BT_1414 (Alginate export domain-containing protein), Bacteroides thetaiotaomicron [Q8A7W0]

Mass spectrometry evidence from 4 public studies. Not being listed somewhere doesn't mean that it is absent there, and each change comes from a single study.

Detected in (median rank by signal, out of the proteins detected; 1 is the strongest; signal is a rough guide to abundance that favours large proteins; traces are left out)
  cultured cells (Bacteroides thetaiotaomicron with Agathobacter rectalis); no. 1100 of 2000 (1 study)
  cultured cells; no. 1100 of 1700 (2 studies, 850 to 1300)

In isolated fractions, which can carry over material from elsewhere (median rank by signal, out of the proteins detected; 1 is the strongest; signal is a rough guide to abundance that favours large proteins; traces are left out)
  cultured cells, membranes; no. 500 of 3200 (1 study)

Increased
  mucin vs glucose as sole carbon source, in Bacteroides thetaiotaomicron VPI-5482 cultures in minimal medium: quantified only in Mucin (n=3)
  soy protein vs glucose as sole carbon source, in Bacteroides thetaiotaomicron VPI-5482 cultures in minimal medium: quantified only in Soy protein (n=3)